Title: ATE1 Arginyl-tRNA--protein transferase 1, Saccharomyces cerevisiae

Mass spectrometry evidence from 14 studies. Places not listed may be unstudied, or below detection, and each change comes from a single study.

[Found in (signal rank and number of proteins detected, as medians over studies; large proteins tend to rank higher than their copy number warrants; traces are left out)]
* cultured cells	no. 2500 of 4000 (12 studies, middle half 2300 to 2600)

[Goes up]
* 2 ug/ml tunicamycin (3 h) vs untreated — whole-cell homogenate of Saccharomyces cerevisiae (strain SSY122) cells grown in SCD medium — quantified only in tunicamycin (n=3)

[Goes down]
* rrp6 deletion vs wild type, both naive — Saccharomyces cerevisiae BY4741 rrp6 deletion cells vs Saccharomyces cerevisiae BY4741 wild-type cells — 1.6× (n=4)
* oleate vs glucose as carbon source — whole cells of Saccharomyces cerevisiae strain BY4741 — 2× (n=4)

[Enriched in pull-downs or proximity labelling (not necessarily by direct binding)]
* Tom6 Pfa trap-peptide pull-down vs cysteine-blocked control beads — pull-downs with peptide-coupled SulfoLink beads from cytosolic fractions of Saccharomyces cerevisiae grown on glycerol medium — 3.2× (n=3)